## Trypanosoma cruzi C4B63_55g179, Flagellar Member 3 [A0A2V2V0H2]

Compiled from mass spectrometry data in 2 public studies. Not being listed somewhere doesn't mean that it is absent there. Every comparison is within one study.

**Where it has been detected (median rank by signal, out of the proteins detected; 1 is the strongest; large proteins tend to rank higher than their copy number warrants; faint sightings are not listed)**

cultured cells (Trypanosoma cruzi with Rattus norvegicus) — rank 560 of 3100 (1 study)
cultured cells — rank 680 of 3200 (1 study)
trypomastigotes — rank 1500 of 2300 (1 study)

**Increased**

metacyclic trypomastigotes vs epimastigotes [Trypanosoma cruzi Sylvio X10 metacyclic trypomastigotes purified from culture vs Trypanosoma cruzi Sylvio X10 epimastigotes from axenic culture]: 2.6-fold (n=4)